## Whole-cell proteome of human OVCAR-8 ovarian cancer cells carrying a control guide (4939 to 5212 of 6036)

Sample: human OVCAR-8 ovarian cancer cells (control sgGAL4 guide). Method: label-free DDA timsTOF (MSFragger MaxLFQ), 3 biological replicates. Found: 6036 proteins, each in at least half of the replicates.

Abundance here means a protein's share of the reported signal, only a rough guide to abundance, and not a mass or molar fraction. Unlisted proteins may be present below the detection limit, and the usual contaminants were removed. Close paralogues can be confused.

Rank,Gene,Protein name,Share (ppm),Found in
4939,ABL2,Tyrosine-protein kinase ABL2,24,3/3
4940,DHX40,Probable ATP-dependent RNA helicase DHX40,24,3/3
4941,FUCA2,Plasma alpha-L-fucosidase,24,3/3
4942,UPF3B,Regulator of nonsense transcripts 3B,24,3/3
4943,UEVLD,Ubiquitin-conjugating enzyme E2 variant 3,24,3/3
4944,TCAF1,TRPM8 channel-associated factor 1,24,3/3
4945,TXNRD2,"Thioredoxin reductase 2, mitochondrial",24,3/3
4946,TMTC3,Protein O-mannosyl-transferase TMTC3,24,3/3
4947,ALDH6A1,"Methylmalonate-semialdehyde/malonate-semialdehyde dehydrogenase [acylating], mitochondrial",24,3/3
4948,GRAMD1B,Protein Aster-B,24,3/3
4949,MRTFB,Myocardin-related transcription factor B,24,3/3
4950,KEAP1,Kelch-like ECH-associated protein 1,24,3/3
4951,RAB27A,Ras-related protein Rab-27A,24,3/3
4952,SV2A,Synaptic vesicle glycoprotein 2A,24,2/3
4953,AS3MT,Arsenite methyltransferase,24,3/3
4954,STRIP1,Striatin-interacting protein 1,24,3/3
4955,FBH1,F-box DNA helicase 1,24,3/3
4956,GGPS1,Geranylgeranyl pyrophosphate synthase,24,3/3
4957,HEATR5B,HEAT repeat-containing protein 5B,24,3/3
4958,RIPK2,Receptor-interacting serine/threonine-protein kinase 2,24,3/3
4959,SPATA20,Spermatogenesis-associated protein 20,24,3/3
4960,UTP11,Probable U3 small nucleolar RNA-associated protein 11,24,3/3
4961,ITM2C,Integral membrane protein 2C,24,3/3
4962,TMEM223,Transmembrane protein 223,24,3/3
4963,RAP2C,Ras-related protein Rap-2c,24,3/3
4964,MDP1,Magnesium-dependent phosphatase 1,24,3/3
4965,MED11,Mediator of RNA polymerase II transcription subunit 11,24,2/3
4966,CCNL1,Cyclin-L1,24,3/3
4967,WBP4,WW domain-binding protein 4,24,3/3
4968,CEP97,Centrosomal protein of 97 kDa,24,3/3
4969,VIPAS39,Spermatogenesis-defective protein 39 homolog,24,3/3
4970,C19orf47,Uncharacterized protein C19orf47,24,3/3
4971,BUD13,BUD13 homolog,24,3/3
4972,ARHGAP4,Rho GTPase-activating protein 4,24,3/3
4973,AP4B1,AP-4 complex subunit beta-1,24,3/3
4974,CRTC2,CREB-regulated transcription coactivator 2,24,3/3
4975,VPS11,Vacuolar protein sorting-associated protein 11 homolog,24,3/3
4976,SPRYD7,SPRY domain-containing protein 7,24,3/3
4977,MPHOSPH8,M-phase phosphoprotein 8,24,3/3
4978,ZHX2,Zinc fingers and homeoboxes protein 2,24,3/3
4979,HSPB6,Heat shock protein beta-6,24,3/3
4980,PHACTR4,Phosphatase and actin regulator 4,24,3/3
4981,DDX60,Probable ATP-dependent RNA helicase DDX60,24,3/3
4982,NBR1,Next to BRCA1 gene 1 protein,24,3/3
4983,DSN1,Kinetochore-associated protein DSN1 homolog,24,3/3
4984,TFB1M,"Dimethyladenosine transferase 1, mitochondrial",24,3/3
4985,BPHL,Serine hydrolase BPHL,24,3/3
4986,UTP25,U3 small nucleolar RNA-associated protein 25 homolog,24,3/3
4987,ECM1,Extracellular matrix protein 1,24,3/3
4988,ZNF451,E3 SUMO-protein ligase ZNF451,24,3/3
4989,MTARC1,Mitochondrial amidoxime-reducing component 1,24,2/3
4990,GRK2,Beta-adrenergic receptor kinase 1,24,3/3
4991,CFB,Complement factor B,24,3/3
4992,CDK5RAP1,Mitochondrial tRNA methylthiotransferase CDK5RAP1,24,3/3
4993,PARP14,Protein mono-ADP-ribosyltransferase PARP14,24,3/3
4994,CXorf38,Uncharacterized protein CXorf38,24,3/3
4995,ZDHHC5,Palmitoyltransferase ZDHHC5,24,3/3
4996,ZNF22,Zinc finger protein 22,24,3/3
4997,ZSCAN18,Zinc finger and SCAN domain-containing protein 18,23,3/3
4998,LRATD2,Protein LRATD2,23,2/3
4999,RFT1,Man(5)GlcNAc(2)-PP-dolichol translocation protein RFT1,23,3/3
5000,PIP5K1A,Phosphatidylinositol 4-phosphate 5-kinase type-1 alpha,23,3/3
5001,RALBP1,RalA-binding protein 1,23,3/3
5002,SASH1,SAM and SH3 domain-containing protein 1,23,3/3
5003,POLR1F,DNA-directed RNA polymerase I subunit RPA43,23,3/3
5004,GTF2H4,General transcription factor IIH subunit 4,23,3/3
5005,MAML2,Mastermind-like protein 2,23,3/3
5006,ALDH3B1,Aldehyde dehydrogenase family 3 member B1,23,2/3
5007,PPP2R2D,Serine/threonine-protein phosphatase 2A 55 kDa regulatory subunit B delta isoform,23,3/3
5008,ERLEC1,Endoplasmic reticulum lectin 1,23,3/3
5009,UBP1,Upstream-binding protein 1,23,3/3
5010,ARHGEF16,Rho guanine nucleotide exchange factor 16,23,3/3
5011,CUL7,Cullin-7,23,3/3
5012,KCTD9,BTB/POZ domain-containing protein KCTD9,23,3/3
5013,PLAUR,Urokinase plasminogen activator surface receptor,23,3/3
5014,MLH1,DNA mismatch repair protein Mlh1,23,3/3
5015,POMGNT2,"Protein O-linked-mannose beta-1,4-N-acetylglucosaminyltransferase 2",23,3/3
5016,ZNF316,Zinc finger protein 316,23,3/3
5017,CA2,Carbonic anhydrase 2,23,3/3
5018,PIGQ,Phosphatidylinositol N-acetylglucosaminyltransferase subunit Q,23,3/3
5019,FBXL6,F-box/LRR-repeat protein 6,23,3/3
5020,SEPTIN3,Neuronal-specific septin-3,23,3/3
5021,SCFD2,Sec1 family domain-containing protein 2,23,3/3
5022,OSBPL10,Oxysterol-binding protein-related protein 10,23,3/3
5023,MORF4L2,Mortality factor 4-like protein 2,23,3/3
5024,MMTAG2,Multiple myeloma tumor-associated protein 2,23,3/3
5025,PKP2,Plakophilin-2,23,3/3
5026,TMEM11,"Transmembrane protein 11, mitochondrial",23,3/3
5027,SIRT1,NAD-dependent protein deacetylase sirtuin-1,23,3/3
5028,FBXO30,F-box only protein 30,23,3/3
5029,SLC29A1,Equilibrative nucleoside transporter 1,23,3/3
5030,ARID4B,AT-rich interactive domain-containing protein 4B,23,3/3
5031,CHD3,Chromodomain-helicase-DNA-binding protein 3,23,3/3
5032,WRAP73,WD repeat-containing protein WRAP73,23,2/3
5033,CHCHD2,Coiled-coil-helix-coiled-coil-helix domain-containing protein 2,23,3/3
5034,LAMB1,Laminin subunit beta-1,23,3/3
5035,TCEAL4,Transcription elongation factor A protein-like 4,23,3/3
5036,NEU3,Sialidase-3,23,3/3
5037,SLC17A5,Sialin,23,3/3
5038,PNPLA2,Patatin-like phospholipase domain-containing protein 2,23,3/3
5039,DCAF16,DDB1- and CUL4-associated factor 16,23,3/3
5040,GFPT2,Glutamine--fructose-6-phosphate aminotransferase [isomerizing] 2,23,3/3
5041,WIZ,Protein Wiz,23,3/3
5042,REXO4,RNA exonuclease 4,23,3/3
5043,TXNDC15,Thioredoxin domain-containing protein 15,23,3/3
5044,GNPDA2,Glucosamine-6-phosphate deaminase 2,23,3/3
5045,TESC,Calcineurin B homologous protein 3,23,3/3
5046,LIMD1,LIM domain-containing protein 1,23,3/3
5047,NAT14,Probable N-acetyltransferase 14,23,2/3
5048,YES1,Tyrosine-protein kinase Yes,23,3/3
5049,MED29,Mediator of RNA polymerase II transcription subunit 29,23,3/3
5050,SUDS3,Sin3 histone deacetylase corepressor complex component SDS3,23,3/3
5051,SERPINB9,Serpin B9,23,3/3
5052,CIC,Protein capicua homolog,23,3/3
5053,HMGXB4,HMG domain-containing protein 4,23,3/3
5054,UNC13D,Protein unc-13 homolog D,23,3/3
5055,HARS2,"Histidine--tRNA ligase, mitochondrial",23,3/3
5056,SMARCA2,SWI/SNF-related matrix-associated actin-dependent regulator of chromatin subfamily A member 2,23,3/3
5057,WDR24,GATOR2 complex protein WDR24,23,3/3
5058,SH3BP1,SH3 domain-binding protein 1,23,3/3
5059,MRPL20,Large ribosomal subunit protein bL20m,23,3/3
5060,ZZEF1,Zinc finger ZZ-type and EF-hand domain-containing protein 1,23,3/3
5061,ADGRG6,Adhesion G-protein coupled receptor G6,23,3/3
5062,WDR41,WD repeat-containing protein 41,23,3/3
5063,IFT74,Intraflagellar transport protein 74 homolog,22,3/3
5064,GABPB1,GA-binding protein subunit beta-1,22,3/3
5065,NDUFAF6,"NADH dehydrogenase (ubiquinone) complex I, assembly factor 6",22,3/3
5066,TSPAN14,Tetraspanin-14,22,3/3
5067,STK32C,Serine/threonine-protein kinase 32C,22,3/3
5068,MCF2L,Guanine nucleotide exchange factor DBS,22,3/3
5069,C1orf52,UPF0690 protein C1orf52,22,3/3
5070,RAB3IL1,Guanine nucleotide exchange factor for Rab-3A,22,3/3
5071,AURKA,Aurora kinase A,22,3/3
5072,ASPM,Abnormal spindle-like microcephaly-associated protein,22,3/3
5073,TMBIM1,Protein lifeguard 3,22,3/3
5074,TXNIP,Thioredoxin-interacting protein,22,3/3
5075,NADK2,"NAD kinase 2, mitochondrial",22,3/3
5076,MAEA,E3 ubiquitin-protein transferase MAEA,22,3/3
5077,AKAP10,"A-kinase anchor protein 10, mitochondrial",22,3/3
5078,ALG13,UDP-N-acetylglucosamine transferase subunit ALG13,22,3/3
5079,ORMDL1,ORM1-like protein 1,22,3/3
5080,GTF3C2,General transcription factor 3C polypeptide 2,22,3/3
5081,SLC30A9,"Proton-coupled zinc antiporter SLC30A9, mitochondrial",22,3/3
5082,ESPNL,Espin-like protein,22,3/3
5083,TBC1D10B,TBC1 domain family member 10B,22,3/3
5084,AKAP17A,A-kinase anchor protein 17A,22,3/3
5085,PDCL,Phosducin-like protein,22,3/3
5086,TBC1D23,TBC1 domain family member 23,22,3/3
5087,FAM177A1,Protein FAM177A1,22,3/3
5088,RASA3,Ras GTPase-activating protein 3,22,3/3
5089,MYO1D,Unconventional myosin-Id,22,3/3
5090,SUZ12,Polycomb protein SUZ12,22,3/3
5091,SSH3,Protein phosphatase Slingshot homolog 3,22,3/3
5092,FRMD6,FERM domain-containing protein 6,22,3/3
5093,NEXN,Nexilin,22,3/3
5094,SMTN,Smoothelin,22,3/3
5095,AIFM2,Ferroptosis suppressor protein 1,22,3/3
5096,RNPC3,RNA-binding region-containing protein 3,22,3/3
5097,HMOX1,Heme oxygenase 1,22,2/3
5098,FPGS,"Folylpolyglutamate synthase, mitochondrial",22,3/3
5099,SAMD1,Sterile alpha motif domain-containing protein 1,22,3/3
5100,C9orf40,Uncharacterized protein C9orf40,22,2/3
5101,GTF2H3,General transcription factor IIH subunit 3,22,3/3
5102,SURF6,Surfeit locus protein 6,22,3/3
5103,KIF7,Kinesin-like protein KIF7,22,2/3
5104,TTC19,"Tetratricopeptide repeat protein 19, mitochondrial",22,3/3
5105,ZNF644,Zinc finger protein 644,22,3/3
5106,TRAPPC5,Trafficking protein particle complex subunit 5,22,3/3
5107,PLEKHF2,Pleckstrin homology domain-containing family F member 2,22,3/3
5108,ZCRB1,Zinc finger CCHC-type and RNA-binding motif-containing protein 1,22,3/3
5109,ADAM17,Disintegrin and metalloproteinase domain-containing protein 17,22,3/3
5110,MRPS21,Small ribosomal subunit protein bS21m,22,3/3
5111,EVI5,Ecotropic viral integration site 5 protein homolog,22,3/3
5112,PLPP1,Phospholipid phosphatase 1,22,3/3
5113,NRF1,Nuclear respiratory factor 1,22,2/3
5114,ZNF830,Zinc finger protein 830,22,3/3
5115,RIN1,Ras and Rab interactor 1,22,3/3
5116,ABCB6,ATP-binding cassette sub-family B member 6,22,3/3
5117,CNTROB,Centrobin,22,2/3
5118,NRDE2,Nuclear exosome regulator NRDE2,22,3/3
5119,RNF10,E3 ubiquitin-protein ligase RNF10,22,3/3
5120,DNAJC5,DnaJ homolog subfamily C member 5,22,3/3
5121,TECPR1,Tectonin beta-propeller repeat-containing protein 1,22,3/3
5122,VAMP4,Vesicle-associated membrane protein 4,22,3/3
5123,KIDINS220,Kinase D-interacting substrate of 220 kDa,22,3/3
5124,ITGAE,Integrin alpha-E,22,2/3
5125,PCDHGA7,Protocadherin gamma-A7,22,3/3
5126,IRS2,Insulin receptor substrate 2,22,3/3
5127,POLR2M,DNA-directed RNA polymerase II subunit GRINL1A,22,3/3
5128,PPOX,Protoporphyrinogen oxidase,22,3/3
5129,SLFN5,Schlafen family member 5,22,3/3
5130,MRPS33,Small ribosomal subunit protein mS33,22,3/3
5131,ASRGL1,Isoaspartyl peptidase/L-asparaginase,22,3/3
5132,NDOR1,NADPH-dependent diflavin oxidoreductase 1,22,3/3
5133,ANKRD39,Ankyrin repeat domain-containing protein 39,22,3/3
5134,TUBGCP6,Gamma-tubulin complex component 6,22,3/3
5135,INTS4,Integrator complex subunit 4,22,3/3
5136,CHM,Rab proteins geranylgeranyltransferase component A 1,22,3/3
5137,LPCAT3,Lysophospholipid acyltransferase 5,21,3/3
5138,YJU2,Splicing factor YJU2,21,3/3
5139,TPRG1L,Tumor protein p63-regulated gene 1-like protein,21,3/3
5140,SUMF1,Formylglycine-generating enzyme,21,3/3
5141,AHDC1,Transcription factor Gibbin,21,3/3
5142,NAXD,ATP-dependent (S)-NAD(P)H-hydrate dehydratase,21,3/3
5143,ANKZF1,tRNA endonuclease ANKZF1,21,3/3
5144,DMAC2,Distal membrane-arm assembly complex protein 2,21,3/3
5145,ANKRD17,Ankyrin repeat domain-containing protein 17,21,3/3
5146,MED21,Mediator of RNA polymerase II transcription subunit 21,21,3/3
5147,TCEAL5,Transcription elongation factor A protein-like 5,21,3/3
5148,VPS37A,Vacuolar protein sorting-associated protein 37A,21,3/3
5149,SMIM13,Small integral membrane protein 13,21,2/3
5150,SMARCAL1,SWI/SNF-related matrix-associated actin-dependent regulator of chromatin subfamily A-like protein 1,21,3/3
5151,STK24,Serine/threonine-protein kinase 24,21,3/3
5152,GNPAT,Dihydroxyacetone phosphate acyltransferase,21,3/3
5153,PARS2,"Probable proline--tRNA ligase, mitochondrial",21,3/3
5154,EFR3A,Protein EFR3 homolog A,21,3/3
5155,POLE,DNA polymerase epsilon catalytic subunit A,21,3/3
5156,IRF2BPL,Probable E3 ubiquitin-protein ligase IRF2BPL,21,3/3
5157,STK38L,Serine/threonine-protein kinase 38-like,21,3/3
5158,LYSMD2,LysM and putative peptidoglycan-binding domain-containing protein 2,21,3/3
5159,NKRF,NF-kappa-B-repressing factor,21,3/3
5160,MIB1,E3 ubiquitin-protein ligase MIB1,21,3/3
5161,USP36,Ubiquitin carboxyl-terminal hydrolase 36,21,3/3
5162,MED6,Mediator of RNA polymerase II transcription subunit 6,21,3/3
5163,ZHX1,Zinc fingers and homeoboxes protein 1,21,3/3
5164,ANAPC10,Anaphase-promoting complex subunit 10,21,3/3
5165,WDR54,WD repeat-containing protein 54,21,3/3
5166,CCNH,Cyclin-H,21,3/3
5167,KIF16B,Kinesin-like protein KIF16B,21,2/3
5168,NKIRAS1,NF-kappa-B inhibitor-interacting Ras-like protein 1,21,3/3
5169,MRS2,"Magnesium transporter MRS2 homolog, mitochondrial",21,3/3
5170,NUDT4,Diphosphoinositol polyphosphate phosphohydrolase 2,21,3/3
5171,EPHA2,Ephrin type-A receptor 2,21,3/3
5172,YRDC,Threonylcarbamoyl-AMP synthase,21,3/3
5173,ETS1,Protein C-ets-1,21,3/3
5174,ZMYM2,Zinc finger MYM-type protein 2,21,3/3
5175,EXT1,Exostosin-1,21,2/3
5176,TRAPPC6B,Trafficking protein particle complex subunit 6B,21,3/3
5177,SORT1,Sortilin,21,3/3
5178,PLCG2,"1-phosphatidylinositol 4,5-bisphosphate phosphodiesterase gamma-2",21,3/3
5179,MIGA1,Mitoguardin 1,21,3/3
5180,BCL7C,B-cell CLL/lymphoma 7 protein family member C,21,3/3
5181,MARS2,"Methionine--tRNA ligase, mitochondrial",21,3/3
5182,ARHGEF18,Rho guanine nucleotide exchange factor 18,21,3/3
5183,RAB4B,Ras-related protein Rab-4B,21,2/3
5184,CDC42EP2,Cdc42 effector protein 2,21,3/3
5185,SCRN3,Secernin-3,21,3/3
5186,TYSND1,Peroxisomal leader peptide-processing protease,21,3/3
5187,NEURL4,Neuralized-like protein 4,21,2/3
5188,APOE,Apolipoprotein E,21,3/3
5189,WDR37,WD repeat-containing protein 37,21,3/3
5190,EPPK1,Epiplakin,21,3/3
5191,UQCC4,Ubiquinol-cytochrome c reductase complex assembly factor 4,21,3/3
5192,FHIP2A,FHF complex subunit HOOK interacting protein 2A,21,3/3
5193,BRD9,Bromodomain-containing protein 9,21,3/3
5194,LDAH,Lipid droplet-associated hydrolase,21,3/3
5195,CNNM4,Metal transporter CNNM4,21,3/3
5196,SETD2,Histone-lysine N-methyltransferase SETD2,21,3/3
5197,NEDD1,Protein NEDD1,21,3/3
5198,DGAT1,Diacylglycerol O-acyltransferase 1,21,3/3
5199,CCDC85C,Coiled-coil domain-containing protein 85C,21,3/3
5200,CDC45,Cell division control protein 45 homolog,21,3/3
5201,GPR143,G-protein coupled receptor 143,21,3/3
5202,CARD19,Caspase recruitment domain-containing protein 19,21,3/3
5203,EARS2,"Nondiscriminating glutamyl-tRNA synthetase EARS2, mitochondrial",21,3/3
5204,PPT2,Lysosomal thioesterase PPT2,21,3/3
5205,CDKN1B,Cyclin-dependent kinase inhibitor 1B,21,3/3
5206,PRKAB2,5'-AMP-activated protein kinase subunit beta-2,21,2/3
5207,FN3KRP,Ketosamine-3-kinase,20,3/3
5208,CAB39L,Calcium-binding protein 39-like,20,3/3
5209,DNAAF2,Protein kintoun,20,3/3
5210,ACOT8,Acyl-coenzyme A thioesterase 8,20,3/3
5211,KLHL7,Kelch-like protein 7,20,3/3
5212,HECTD4,Probable E3 ubiquitin-protein ligase HECTD4,20,3/3